**Alba3 proximity proteome in Trypanosoma brucei bloodstream forms late in mouse infection**

Alba3 is a small RNA-binding protein of Trypanosoma brucei that collects into cytoplasmic granules while bloodstream parasites differentiate from slender to stumpy forms. Alba3 was fused to the peroxidase APEX2 so that nearby proteins were biotinylated, then captured on streptavidin. Parasites came from mouse blood at high parasitaemia, when a large share were becoming stumpy. An untagged parental line labelled the same way was the control.

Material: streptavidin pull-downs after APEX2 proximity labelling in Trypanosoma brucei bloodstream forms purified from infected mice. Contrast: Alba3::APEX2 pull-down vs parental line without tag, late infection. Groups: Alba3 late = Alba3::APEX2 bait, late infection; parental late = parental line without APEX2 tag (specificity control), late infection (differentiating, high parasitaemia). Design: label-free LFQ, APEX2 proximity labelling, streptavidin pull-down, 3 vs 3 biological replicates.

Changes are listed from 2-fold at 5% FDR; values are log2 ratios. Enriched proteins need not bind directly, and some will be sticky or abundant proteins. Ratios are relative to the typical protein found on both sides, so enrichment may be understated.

Of 358 proteins tested, 1 was enriched.

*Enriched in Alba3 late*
Fibronectin type-III domain-containing protein (Tb09.160.0650): +1.5, 3/3 agree.

One protein, an uncharacterised protein with a fibronectin type-III domain, passed the enrichment test against the untagged control. Few proteins passed the enrichment threshold, so this list cannot describe the full make-up of Alba3 granules at this stage.